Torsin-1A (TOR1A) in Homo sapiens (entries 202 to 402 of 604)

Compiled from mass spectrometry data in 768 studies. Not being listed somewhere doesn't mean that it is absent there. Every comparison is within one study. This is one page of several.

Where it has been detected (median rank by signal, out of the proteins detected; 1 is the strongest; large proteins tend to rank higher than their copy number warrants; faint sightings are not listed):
pluripotent stem cells | #2700 of 5600 (1 study)
adipose-derived stem cells | #2000 of 3100 (1 study)
D283 Med cells | #3600 of 9600 (1 study)
neural stem cells | #3300 of 8400 (2 studies, 2800 to 3800)
OCI-AML2 cells | #2600 of 5200 (2 studies, 2400 to 2900)
MDA-MB-231 cells | #2900 of 6200 (17 studies, middle half 2500 to 3400)
coronary artery smooth muscle cells | #2200 of 3600 (2 studies, 1800 to 2500)
A549 cells (Homo sapiens with Simian adenovirus Y25 with Severe acute respiratory syndrome coronavirus 2) | #2900 of 6400 (1 study)
skeletal muscle | #2600 of 4900 (2 studies, 1900 to 3200)
A549 cells | #3000 of 6900 (21 studies, middle half 2700 to 3400)
AC16 cells (Homo sapiens with Severe acute respiratory syndrome coronavirus 2) | #2400 of 4400 (1 study)
substantia nigra | #2600 of 5000 (2 studies, 2100 to 3100)
HEK293 cells | #3000 of 6800 (33 studies, middle half 2600 to 3700)
NCI-H2030 cells | #2900 of 6200 (1 study)
HaCaT cells (Homo sapiens with Human alphaherpesvirus 1) | #2800 of 5800 (1 study)
liver metastasis | #3100 of 7000 (1 study)
DLD-1 cells | #3000 of 6600 (5 studies, 2300 to 3300)
T-REx-293 cells | #3100 of 7100 (2 studies)
pericytes (Homo sapiens with Severe acute respiratory syndrome coronavirus 2) | #3000 of 6500 (1 study)
A549 cells (Homo sapiens with Severe acute respiratory syndrome coronavirus 2) | #2700 of 5500 (2 studies, 2300 to 3200)
H460 cells | #3000 of 6500 (1 study)
memory T cells | #2700 of 5500 (1 study)
HMEC-1 cells | #2100 of 3300 (1 study)
prostate cancer organoids | #3100 of 7100 (1 study)
SNU-C5 cells (Homo sapiens with Escherichia coli) | #3600 of 9100 (1 study)
MO3.13 cells | #2100 of 3100 (1 study)
breast | #3200 of 7300 (1 study)
meibomian gland carcinoma cells | #2300 of 3800 (1 study)
brain endothelial cells | #3500 of 8500 (1 study)
epidermis of skin equivalent | #2300 of 3700 (1 study)
HLE-B3 cells | #2600 of 4600 (1 study)
bronchial epithelial cells (Homo sapiens with Severe acute respiratory syndrome-related coronavirus) | #2800 of 5400 (1 study)
pericytes (Homo sapiens with Human immunodeficiency virus 1 with Severe acute respiratory syndrome coronavirus 2) | #3000 of 6500 (1 study)
cardiac organoids | #2400 of 3900 (1 study)
retinal pigment epithelium | #3200 of 7100 (1 study)
OKF6/TERT1 cells | #2400 of 4100 (1 study)
pelvis | #2800 of 5400 (1 study)
DU145 cells | #3000 of 6200 (2 studies, 2800 to 3100)
internal thoracic artery endothelial cells | #2100 of 3000 (1 study)
HepG2 cells | #3200 of 7000 (16 studies, middle half 2900 to 4100)
NCI-H1568 cells | #3200 of 7200 (1 study)
breast tumor | #2500 of 4400 (4 studies, 2000 to 4200)
U2OS cells | #3300 of 7400 (9 studies, middle half 3000 to 3900)
anterior lens capsule | #2800 of 5500 (1 study)
MFM223 and MDA-MB-231 cells | #3200 of 6900 (1 study)
astrocytes (Homo sapiens with Severe acute respiratory syndrome coronavirus 2) | #2800 of 5600 (1 study)
HK-2 cells (Homo sapiens with Severe acute respiratory syndrome coronavirus 2) | #2500 of 4300 (1 study)
HPAF-II cells | #2700 of 4900 (1 study)
hepatic progenitor cells | #2200 of 3400 (1 study)
HFF cells infected with parasites (Toxoplasma gondii with Homo sapiens) | #2400 of 4000 (1 study)
kidney tubular epithelial cells | #3700 of 9200 (1 study)
hepatocyte spheroids | #2200 of 3200 (1 study)
synovial membrane | #3200 of 7000 (1 study)
HMC3 cells | #3400 of 8100 (2 studies, 2600 to 4300)
THP-1 cells | #2900 of 5900 (11 studies, middle half 2600 to 3500)
pancreatic stroma | #2800 of 5300 (1 study)
induced neurons | #3400 of 7600 (3 studies, 2100 to 4300)
differentiated neural progenitor cells | #3000 of 5900 (1 study)
vertebra bone marrow | #2800 of 5400 (1 study)
SK-N-SH cells (Homo sapiens with Severe acute respiratory syndrome coronavirus 2) | #2600 of 4600 (1 study)
mesangial cells | #3200 of 6800 (1 study)
JJN-3 cells | #3600 of 8400 (1 study)
Mono-Mac-6 cells | #3000 of 6000 (1 study)
transplanted colon organoids | #2700 of 4700 (1 study)
HEK293A cells | #2600 of 4400 (1 study)
SW480 cells | #3400 of 7400 (6 studies, 2900 to 4500)
iPSC-derived cardiomyocytes | #3200 of 6500 (3 studies, 2600 to 4400)
WaGa cells (Homo sapiens with Merkel cell polyomavirus) | #2500 of 4200 (1 study)
kidney | #3100 of 6400 (1 study)
kidney endothelial cells | #3600 of 8500 (1 study)
LS180 cells | #4100 of 11000 (1 study)
SNU-C5 cells | #3500 of 8000 (1 study)
astrocytes (Homo sapiens with Human immunodeficiency virus 1 with Severe acute respiratory syndrome coronavirus 2) | #2900 of 5600 (1 study)
dentate gyrus | #2800 of 4900 (1 study)
A549-ACE2 cells | #3100 of 6300 (1 study)
MCF10A cells | #3400 of 7300 (4 studies, 2900 to 4300)
urothelial tumor cells | #2400 of 3700 (1 study)
A549-ACE2 cells (Homo sapiens with Severe acute respiratory syndrome coronavirus 2) | #3200 of 6300 (1 study)
skull | #2600 of 4200 (2 studies, 2000 to 3200)
iPSC-derived neuronal cells | #3500 of 7600 (1 study)
pancreatic islets | #3300 of 6900 (1 study)
lymphoma cell lines | #3800 of 9100 (1 study)
iPSC-derived neurons | #3500 of 7500 (4 studies, 3100 to 5100)
Calu-3 cells | #3500 of 7400 (2 studies, 3000 to 3900)
Calu-3 cells (Homo sapiens with Severe acute respiratory syndrome coronavirus 2) | #3400 of 7400 (4 studies, 2700 to 4000)
H4 cells | #2900 of 5100 (1 study)
pancreatic stellate cells | #2600 of 4200 (1 study)
MDA-MB-468 cells | #3800 of 8800 (2 studies, 3700 to 3800)
ABC-1 cells | #2300 of 3300 (1 study)
brain microvascular endothelial cells | #2900 of 5100 (4 studies, 2100 to 3900)
entorhinal cortex | #2800 of 4800 (1 study)
A375 cells | #3200 of 6200 (10 studies, middle half 2500 to 3400)
vertebra | #3000 of 5700 (1 study)
lentoid bodies | #3800 of 8700 (1 study)
lung | #3800 of 8800 (3 studies, 3200 to 5700)
MOLT-4 cells | #3200 of 6100 (1 study)
naive T cells | #3000 of 5400 (1 study)
KYSE-270 cells | #3700 of 8300 (1 study)
bronchial epithelial cells (Homo sapiens with Severe acute respiratory syndrome coronavirus 2) | #3000 of 5400 (1 study)
peripheral blood mononuclear cells | #3200 of 6300 (3 studies, 2700 to 3800)
A549 cells (Homo sapiens with Influenza B virus) | #3000 of 5300 (1 study)
MOLM-13 cells | #3100 of 5800 (3 studies, 2500 to 3200)
articular chondrocytes | #3500 of 7200 (1 study)
iPSC-derived cardioids | #2800 of 4600 (1 study)
iPSC-derived cortical neurons | #3000 of 5500 (2 studies, 2100 to 4000)
cultured cancer cells | #3700 of 8300 (1 study)
A431 cells | #3700 of 7900 (3 studies, 2500 to 4400)
pancreatic duct-like organoids | #3000 of 5200 (2 studies, 2400 to 3500)
PSN1 cells | #3900 of 8900 (1 study)
bronchial epithelial cells | #3100 of 5500 (1 study)
intermediate monocytes | #2700 of 4100 (1 study)
ERα-CALUX cells | #2900 of 4700 (1 study)
TT cells | #3700 of 8100 (1 study)
KGN cells | #2700 of 4100 (3 studies, 2200 to 2700)
lung microvascular endothelial cells | #2800 of 4600 (1 study)
NIH:OVCAR-3 cells | #2900 of 4900 (1 study)
osteoblasts | #3500 of 7100 (1 study)
pancreatic neuroendocrine neoplasm | #3500 of 7000 (1 study)
double-positive cells | #3200 of 5800 (1 study)
trophectoderm-like cells | #3900 of 8600 (1 study)
HMy2.C1R cells | #3700 of 7700 (1 study)
perirhinal cortex | #2900 of 4900 (1 study)
AMO-1 cells | #3000 of 5300 (1 study)
T-ALL cells | #3600 of 7500 (1 study)
sperm | #3000 of 5000 (3 studies, 1000 to 3800)
MM6 cells | #3200 of 5900 (1 study)
HEK293T cells | #3500 of 6700 (24 studies, middle half 2700 to 3900)
Capan-2 cells | #3000 of 4900 (1 study)
induced pluripotent stem cells | #3700 of 7700 (12 studies, middle half 3400 to 3900)
IMR-90 cells | #3700 of 7500 (1 study)
BT-474 cells | #3200 of 5800 (4 studies, 1400 to 4100)
Huh7 cells (Homo sapiens with Severe acute respiratory syndrome coronavirus 2) | #3700 of 7600 (1 study)
MM.1S cells | #3500 of 6800 (5 studies, 2700 to 3800)
induced hepatocytes | #3300 of 5900 (1 study)
giant cell tumor of bone cells | #3600 of 7000 (1 study)
KM12L4a cells | #3200 of 5600 (1 study)
neurons | #3200 of 5800 (1 study)
Caco-2 cells | #3700 of 7400 (1 study)
BeWo b30 cells | #2700 of 4000 (1 study)
mesenchymal stem cells | #3000 of 4800 (4 studies, 1200 to 3900)
lung tumor | #3300 of 5900 (2 studies, 3200 to 3400)
iPSC-derived cardiac cells | #3500 of 6800 (1 study)
myocardium | #3300 of 6000 (1 study)
foreskin fibroblasts | #3000 of 4900 (2 studies, 1700 to 4300)
K562 cells | #3600 of 6900 (17 studies, middle half 3100 to 3900)
temporal cortex | #3000 of 4800 (2 studies, 2600 to 3400)
stem cell-derived islets | #2900 of 4700 (1 study)
ovarian tumor | #3800 of 7700 (2 studies, 3700 to 3900)
H1299 cells | #3700 of 7500 (2 studies, 3500 to 4000)
MelJuSo cells | #3100 of 5000 (2 studies, 2300 to 3900)
CD34+ bone marrow cells | #2800 of 4100 (1 study)
aortic smooth muscle cells | #3100 of 5300 (1 study)
brain | #3400 of 6300 (1 study)
skin organoid epidermis | #3600 of 7100 (1 study)
22Rv1 cells | #3300 of 6000 (5 studies, 3100 to 4600)
prostate cancer cells | #4000 of 8400 (2 studies, 3900 to 4100)
KG-1a cells | #3400 of 6000 (1 study)
RCC4 cells | #3500 of 6300 (1 study)
colon goblet cells | #3600 of 6800 (1 study)
iPSC-derived neural cells | #4000 of 8300 (1 study)
keratinocytes | #2800 of 4100 (2 studies)
dermal microvascular endothelial cells | #3600 of 6700 (2 studies, 3500 to 3600)
Jurkat cells | #3800 of 7500 (9 studies, middle half 3300 to 3900)
Caco-2 cells (Homo sapiens with Severe acute respiratory syndrome coronavirus 2) | #3800 of 7400 (1 study)
SNU-387 cells | #3500 of 6300 (2 studies, 2900 to 4100)
SW620 cells | #3600 of 6800 (3 studies, 3400 to 3700)
cortical organoids | #3000 of 4700 (2 studies, 2200 to 3900)
WM239A cells | #3700 of 7200 (1 study)
jejunal enterocytes | #3500 of 6200 (1 study)
cerebral organoids | #3600 of 6800 (5 studies, 2900 to 4200)
LNCaP cells | #3600 of 6400 (4 studies, 2500 to 4100)
exocrine pancreas | #3400 of 5800 (2 studies)
LS1034 cells | #3900 of 7900 (1 study)
Ramos cells | #3600 of 6700 (2 studies, 3200 to 4100)
K029A cells | #3500 of 6300 (1 study)
NT2-D1 cells | #3100 of 4800 (1 study)
iPSC-derived retinal pigment epithelium | #3900 of 7600 (1 study)
Huh7 cells (Homo sapiens with MERS coronavirus) | #3700 of 6900 (1 study)
craniopharyngioma | #3200 of 5300 (1 study)
telencephalic organoids | #3400 of 5900 (1 study)
medulloblastoma tumor | #4100 of 8300 (1 study)
SCaBER cells | #3300 of 5400 (1 study)
BJ-5ta cells | #3600 of 6400 (1 study)
PC-3 cells | #3800 of 7200 (6 studies, 2200 to 4500)
SKM-1 cells | #3500 of 6000 (1 study)
NALM-6 cells | #4100 of 8100 (1 study)
MEG-01 cells | #3900 of 7300 (2 studies, 3000 to 4700)
carotid atherosclerotic plaque | #3000 of 4400 (1 study)
pancreas | #3600 of 6300 (2 studies, 3200 to 4000)
pelvis bone marrow | #3400 of 5500 (1 study)
AGS cells | #3300 of 5300 (3 studies, 3000 to 3500)
dental pulp stem cells | #3000 of 4400 (1 study)
exocrine pancreas parenchyma | #3500 of 5900 (1 study)
ES-2 cells | #3200 of 4800 (1 study)
iPSC-derived myoblasts | #3500 of 5700 (1 study)
Ishikawa cells | #3800 of 6800 (1 study)
SET-2 cells | #3500 of 5900 (1 study)
Ewing sarcoma cells | #3900 of 7300 (1 study)
renal proximal tubular epithelial cells (Homo sapiens with BK polyomavirus) | #4000 of 7500 (1 study)
EOL-1 cells | #3500 of 5900 (1 study)
renal proximal tubular epithelial cells | #4000 of 7500 (1 study)